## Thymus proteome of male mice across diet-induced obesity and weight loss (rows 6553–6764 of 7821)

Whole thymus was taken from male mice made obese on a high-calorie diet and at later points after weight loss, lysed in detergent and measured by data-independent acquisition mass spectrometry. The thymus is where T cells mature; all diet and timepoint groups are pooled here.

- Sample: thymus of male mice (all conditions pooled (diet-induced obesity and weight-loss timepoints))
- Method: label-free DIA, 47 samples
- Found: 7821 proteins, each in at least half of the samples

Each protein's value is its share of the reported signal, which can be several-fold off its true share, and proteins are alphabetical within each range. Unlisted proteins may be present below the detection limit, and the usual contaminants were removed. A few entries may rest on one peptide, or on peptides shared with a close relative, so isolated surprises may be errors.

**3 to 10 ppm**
- Abcb1a (ATP-dependent translocase ABCB1) [P21447]
- Abhd4 ((Lyso)-N-acylphosphatidylethanolamine lipase) [Q8VD66]
- Ablim3 (Actin-binding LIM protein 3) [Q69ZX8]
- Acer3 (Alkaline ceramidase 3) [Q9D099]
- Acox2 (Peroxisomal acyl-coenzyme A oxidase 2) [Q9QXD1]
- Acsl6 (Long-chain-fatty-acid--CoA ligase 6) [Q91WC3]
- Adprm (Manganese-dependent ADP-ribose/CDP-alcohol diphosphatase) [Q99KS6]
- Aebp1 (Adipocyte enhancer-binding protein 1) [Q640N1]
- Afap1 (Actin filament-associated protein 1) [Q80YS6]
- Afap1l2 (Actin filament-associated protein 1-like 2) [Q5DTU0]
- Ahsp (Alpha-hemoglobin-stabilizing protein) [Q9CY02]
- Ak4 (Adenylate kinase 4, mitochondrial) [Q9WUR9]
- Amz2 (Archaemetzincin-2) [Q400C8]
- Ankrd54 (Ankyrin repeat domain-containing protein 54) [Q91WK7]
- Ap4b1 (AP-4 complex subunit beta-1) [Q9WV76]
- Ap4m1 (AP-4 complex subunit mu-1) [Q9JKC7]
- Ap5z1 (AP-5 complex subunit zeta-1) [Q3U829]
- Apobr (Apolipoprotein B receptor) [Q8VBT6]
- Arfrp1 (ADP-ribosylation factor-related protein 1) [Q8BXL7]
- Aspa (Aspartoacylase) [Q8R3P0]
- Atg2b (Autophagy-related protein 2 homolog B) [Q80XK6]
- Atg4b (Cysteine protease ATG4B) [Q8BGE6]
- Bcas3 (BCAS3 microtubule associated cell migration factor) [Q8CCN5]
- Bloc1s3 (Biogenesis of lysosome-related organelles complex 1 subunit 3) [Q5U5M8]
- Bltp3b (Bridge-like lipid transfer protein family member 3B) [A2RSJ4]
- Bola3 (BolA-like protein 3) [Q8CEI1]
- Bspry (B box and SPRY domain-containing protein) [Q80YW5]
- C1s1 (Complement C1s-1 subcomponent) [Q8CG14]
- Caap1 (Caspase activity and apoptosis inhibitor 1) [Q8VDY9]
- Ccdc91 (Coiled-coil domain-containing protein 91) [Q9D8L5]
- Cd6 (T-cell differentiation antigen CD6) [Q61003]
- Cd83 (CD83 antigen) [O88324]
- Cdh2 (Cadherin-2) [P15116]
- Cdt1 (DNA replication factor Cdt1) [Q8R4E9]
- Cenpn (Centromere protein N) [Q9CZW2]
- Cenpu (Centromere protein U) [Q8C4M7]
- Cep120 (Centrosomal protein of 120 kDa) [Q7TSG1]
- Cgn (Cingulin) [P59242]
- Chac2 (Putative glutathione-specific gamma-glutamylcyclotransferase 2) [Q9CQG1]
- Chd5 (Chromodomain-helicase-DNA-binding protein 5) [A2A8L1]
- Chtf8 (Chromosome transmission fidelity protein 8 homolog) [P0CG15]
- Cuedc2 (CUE domain-containing protein 2) [Q9CXX9]
- Cxadr (Coxsackievirus and adenovirus receptor homolog) [P97792]
- Dab2ip (Disabled homolog 2-interacting protein) [Q3UHC7]
- Dapk2 (Death-associated protein kinase 2) [Q8VDF3]
- Ddb2 (DNA damage-binding protein 2) [Q99J79]
- Dhrsx (Polyprenol dehydrogenase) [Q8VBZ0]
- Diaph3 (Protein diaphanous homolog 3) [Q9Z207]
- Dnah12 (Dynein axonemal heavy chain 12) [Q3V0Q1]
- Dnajc16 (DnaJ homolog subfamily C member 16) [Q80TN4]
- Dock9 (Dedicator of cytokinesis protein 9) [Q8BIK4]
- Dop1b (Protein DOP1B) [Q3UHQ6]
- Dpp6 (A-type potassium channel modulatory protein DPP6) [Q9Z218]
- Dpy19l1 (Protein C-mannosyl-transferase DPY19L1) [A6X919]
- Dtx2 (Probable E3 ubiquitin-protein ligase DTX2) [Q8R3P2]
- Eepd1 (Endonuclease/exonuclease/phosphatase family domain-containing protein 1) [Q3TGW2]
- Elk3 (ETS domain-containing protein Elk-3) [P41971]
- Elovl1 (Very long chain fatty acid elongase 1) [Q9JLJ5]
- Entr1 (Endosome-associated-trafficking regulator 1) [A2AIW0]
- Epn2 (Epsin-2) [Q8CHU3]
- Eral1 (GTPase Era, mitochondrial) [Q9CZU4]
- Erf (ETS domain-containing transcription factor ERF) [P70459]
- Fam193b (Protein FAM193B) [Q3U2K0]
- Fam221a (Protein FAM221A) [Q8C790]
- Fbln2 (Fibulin-2) [P37889]
- Fbrs (Probable fibrosin-1) [Q8R089]
- Fhip2b (FHF complex subunit HOOK-interacting protein 2B) [Q80YR2]
- Firrm (FIGNL1-interacting regulator of recombination and mitosis) [Q3TQQ9]
- Foxo3 (Forkhead box protein O3) [Q9WVH4]
- Fry (Protein furry homolog) [E9Q8I9]
- Gamt (Guanidinoacetate N-methyltransferase) [O35969]
- Gatad1 (GATA zinc finger domain-containing protein 1) [Q920S3]
- Ggcx (Vitamin K-dependent gamma-carboxylase) [Q9QYC7]
- Gja1 (Gap junction alpha-1 protein) [P23242]
- Gla (Alpha-galactosidase A) [P51569]
- Golm2 (Protein GOLM2) [Q6P2L7]
- Gpatch1 (G patch domain-containing protein 1) [Q9DBM1]
- Gtf2h1 (General transcription factor IIH subunit 1) [Q9DBA9]
- Gtpbp10 (GTP-binding protein 10) [Q8K013]
- Gypc (Glycophorin-C) [Q78HU7]
- Hmces (Abasic site processing protein HMCES) [Q8R1M0]
- Hook1 (Protein Hook homolog 1) [Q8BIL5]
- Hsd17b7 (3-keto-steroid reductase/17-beta-hydroxysteroid dehydrogenase 7) [O88736]
- Hspbap1 (HSPB1-associated protein 1) [Q8BK58]
- Hvcn1 (Voltage-gated hydrogen channel 1) [Q3U2S8]
- Id3 (DNA-binding protein inhibitor ID-3) [P41133]
- Idnk (Probable gluconokinase) [Q8R0J8]
- Inpp5f (Phosphatidylinositide phosphatase SAC2) [Q8CDA1]
- Insr (Insulin receptor) [P15208]
- Itfg1 (T-cell immunomodulatory protein) [Q99KW9]
- Itgb5 (Integrin beta-5) [O70309]
- Itsn1 (Intersectin-1) [Q9Z0R4]
- Jarid2 (Protein Jumonji) [Q62315]
- Kansl1 (KAT8 regulatory NSL complex subunit 1) [Q80TG1]
- Kdm5b (Lysine-specific demethylase 5B) [Q80Y84]
- Klhl41 (Kelch-like protein 41) [A2AUC9]
- Klkb1 (Plasma kallikrein) [P26262]
- Lin37 (Protein lin-37 homolog) [Q9D8N6]
- Lrrk2 (Leucine-rich repeat serine/threonine-protein kinase 2) [Q5S006]
- Ltc4s (Leukotriene C4 synthase) [Q60860]
- Mapk7 (Mitogen-activated protein kinase 7) [Q9WVS8]
- Med18 (Mediator of RNA polymerase II transcription subunit 18) [Q9CZ82]
- Mertk (Tyrosine-protein kinase Mer) [Q60805]
- Micall1 (MICAL-like protein 1) [Q8BGT6]
- Mindy1 (Ubiquitin carboxyl-terminal hydrolase MINDY-1) [Q76LS9]
- Mknk1 (MAP kinase-interacting serine/threonine-protein kinase 1) [O08605]
- Mms22l (Protein MMS22-like) [B1AUR6]
- Mppe1 (Metallophosphoesterase 1) [Q80XL7]
- Mrpl33 (Large ribosomal subunit protein bL33m) [Q9CQP0]
- Mrps18b (Small ribosomal subunit protein mS40) [Q99N84]
- Mrs2 (Magnesium transporter MRS2 homolog, mitochondrial) [Q5NCE8]
- Mtmr14 (Phosphatidylinositol-3,5-bisphosphate 3-phosphatase MTMR14) [Q8VEL2]
- Mup2 (Major urinary protein 2) [P11589]
- Mup20 (Major urinary protein 20) [Q5FW60]
- Mup3 (Major urinary protein 3) [P04939]
- Mvb12b (Multivesicular body subunit 12B) [Q6KAU4]
- Myb (Transcriptional activator Myb) [P06876]
- Mylk2 (Myosin light chain kinase 2, skeletal/cardiac muscle) [Q8VCR8]
- Naf1 (H/ACA ribonucleoprotein complex non-core subunit NAF1) [Q3UMQ8]
- Nars2 (Asparaginyl-tRNA synthetase) [Q8BGV0]
- Ncf4 (Neutrophil cytosol factor 4) [P97369]
- Ncoa1 (Nuclear receptor coactivator 1) [P70365]
- Ndc80 (Kinetochore protein NDC80 homolog) [Q9D0F1]
- Nebl (LIM zinc-binding domain-containing Nebulette) [Q9DC07]
- Nedd9 (Enhancer of filamentation 1) [O35177]
- Nepro (Nucleolus and neural progenitor protein) [Q8R2U2]
- Neu2 (Sialidase-2) [Q9JMH3]
- Nf1 (Neurofibromin) [Q04690]
- Nrip1 (Nuclear receptor-interacting protein 1) [Q8CBD1]
- Nsun5 (28S rRNA (cytosine-C(5))-methyltransferase) [Q8K4F6]
- Nt5dc3 (5'-nucleotidase domain-containing protein 3) [Q3UHB1]
- Nudt17 (m7GpppN-mRNA hydrolase NUDT17) [Q9CWD3]
- P01728 (Immunoglobulin lambda variable 2)
- P01787 (Ig heavy chain V regions TEPC 15/S107/HPCM1/HPCM2/HPCM3)
- P03976 (Ig kappa chain V-II region 17S29.1)
- Paat (ATPase PAAT) [Q9D2Q3]
- Pcyox1l (Prenylcysteine oxidase 1-like) [Q8C7K6]
- Perp (p53 apoptosis effector related to PMP-22) [Q9JK95]
- Pinx1 (PIN2/TERF1-interacting telomerase inhibitor 1) [Q9CZX5]
- Pitpnm1 (Membrane-associated phosphatidylinositol transfer protein 1) [O35954]
- Pld1 (Phospholipase D1) [Q9Z280]
- Plekha1 (Pleckstrin homology domain-containing family A member 1) [Q8BUL6]
- Plekhg2 (Pleckstrin homology domain-containing family G member 2) [Q6KAU7]
- Plod3 (Multifunctional procollagen lysine hydroxylase and glycosyltransferase LH3) [Q9R0E1]
- Pm20d1 (N-fatty-acyl-amino acid synthase/hydrolase PM20D1) [Q8C165]
- Pnisr (Arginine/serine-rich protein PNISR) [A2AJT4]
- Ppp1r13b (Apoptosis-stimulating of p53 protein 1) [Q62415]
- Prph (Peripherin) [P15331]
- Ptpn12 (Tyrosine-protein phosphatase non-receptor type 12) [P35831]
- Ptprj (Receptor-type tyrosine-protein phosphatase eta) [Q64455]
- Pusl1 (tRNA pseudouridine synthase-like 1) [A2ADA5]
- Q3TTL0 (Uncharacterized protein C3orf38 homolog)
- Rab11fip2 (Rab11 family-interacting protein 2) [G3XA57]
- Rab34 (Ras-related protein Rab-34) [Q64008]
- Rabep1 (Rab GTPase-binding effector protein 1) [O35551]
- Rad17 (Cell cycle checkpoint protein RAD17) [Q6NXW6]
- Rad54l (DNA repair and recombination protein RAD54-like) [P70270]
- Ralgapa2 (Ral GTPase-activating protein subunit alpha-2) [A3KGS3]
- Rap2a (Ras-related protein Rap-2a) [Q80ZJ1]
- Rbsn (Rabenosyn-5) [Q80Y56]
- Rilpl1 (RILP-like protein 1) [Q9JJC6]
- Rilpl2 (RILP-like protein 2) [Q99LE1]
- Rnf181 (E3 ubiquitin-protein ligase RNF181) [Q9CY62]
- Rnf34 (E3 ubiquitin-protein ligase RNF34) [Q99KR6]
- Rps6ka4 (Ribosomal protein S6 kinase alpha-4) [Q9Z2B9]
- Rpusd2 (Pseudouridylate synthase RPUSD2) [Q149F1]
- Rtn1 (Reticulon-1) [Q8K0T0]
- Scap (Sterol regulatory element-binding protein cleavage-activating protein) [Q6GQT6]
- Sema4a (Semaphorin-4A) [Q62178]
- Senp8 (Sentrin-specific protease 8) [Q9D2Z4]
- Serpinb7 (Serpin B7) [Q9D695]
- Sirt6 (NAD-dependent protein deacylase sirtuin-6) [P59941]
- Ski (Ski oncogene) [Q60698]
- Slain1 (SLAIN motif-containing protein 1) [Q68FF7]
- Slc25a23 (Mitochondrial adenyl nucleotide antiporter SLC25A23) [Q6GQS1]
- Slc25a44 (Solute carrier family 25 member 44) [Q8BGF9]
- Smad4 (Mothers against decapentaplegic homolog 4) [P97471]
- Smcr8 (Guanine nucleotide exchange protein SMCR8) [Q3UMB5]
- Smg9 (Nonsense-mediated mRNA decay factor SMG9) [Q9DB90]
- Smpd3 (Sphingomyelin phosphodiesterase 3) [Q9JJY3]
- Specc1l (Cytospin-A) [Q2KN98]
- Spon1 (Spondin-1) [Q8VCC9]
- Sptlc2 (Serine palmitoyltransferase 2) [P97363]
- Srfbp1 (Serum response factor-binding protein 1) [Q9CZ91]
- St3gal6 (Type 2 lactosamine alpha-2,3-sialyltransferase) [Q8VIB3]
- Ston2 (Stonin-2) [Q8BZ60]
- Stx11 (Syntaxin-11) [Q9D3G5]
- Taf11 (Transcription initiation factor TFIID subunit 11) [Q99JX1]
- Tango6 (Transport and Golgi organization protein 6 homolog) [Q8C3S2]
- Tigd2 (Tigger transposable element-derived protein 2) [Q0VBL1]
- Timm10b (Mitochondrial import inner membrane translocase subunit Tim10 B) [Q9WV96]
- Tp53bp2 (Apoptosis-stimulating of p53 protein 2) [Q8CG79]
- Triap1 (TP53-regulated inhibitor of apoptosis 1) [Q9D8Z2]
- Trmt10a (tRNA methyltransferase 10 homolog A) [Q8C1Z8]
- Trpm7 (Transient receptor potential cation channel subfamily M member 7) [Q923J1]
- Ttc7b (Tetratricopeptide repeat protein 7B) [E9Q6P5]
- Ttl (Tubulin--tyrosine ligase) [P38585]
- Ubash3b (Ubiquitin-associated and SH3 domain-containing protein B) [Q8BGG7]
- Ube2f (NEDD8-conjugating enzyme UBE2F) [Q9CY34]
- Ubn1 (Ubinuclein-1) [Q4G0F8]
- Usp27x (Ubiquitin carboxyl-terminal hydrolase 27) [Q8CEG8]
- Usp30 (Ubiquitin carboxyl-terminal hydrolase 30) [Q3UN04]
- Wdfy2 (WD repeat and FYVE domain-containing protein 2) [Q8BUB4]
- Wdr24 (GATOR2 complex protein WDR24) [Q8CFJ9]
- Wdr47 (WD repeat-containing protein 47) [Q8CGF6]
- Wdr90 (WD repeat-containing protein 90) [Q6ZPG2]
- Wwp1 (NEDD4-like E3 ubiquitin-protein ligase WWP1) [Q8BZZ3]
- Zfyve27 (Protrudin) [Q3TXX3]
- Zmiz2 (Zinc finger MIZ domain-containing protein 2) [Q8CIE2]
- Znf428 (Zinc finger protein 428) [Q8C1M2]
- Znf48 (Zinc finger protein 48) [Q3US17]
- Znf687 (Zinc finger protein 687) [Q9D2D7]